## T11I11.160, AT4g34920/F11I11_160, Arabidopsis thaliana [Q9SW43]

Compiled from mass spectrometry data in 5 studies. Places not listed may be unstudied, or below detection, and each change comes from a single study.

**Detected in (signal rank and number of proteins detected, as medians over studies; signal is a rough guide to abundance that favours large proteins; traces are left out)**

- rosette	no. 1000 of 1600 (1 study)
- seedling	no. 2500 of 5300 (2 studies, 830 to 4100)
- whole plant	no. 3900 of 10000 (1 study)

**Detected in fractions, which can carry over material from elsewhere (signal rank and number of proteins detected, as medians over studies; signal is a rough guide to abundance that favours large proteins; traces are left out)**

- cell suspension culture, soluble fraction	no. 1300 of 6000 (1 study)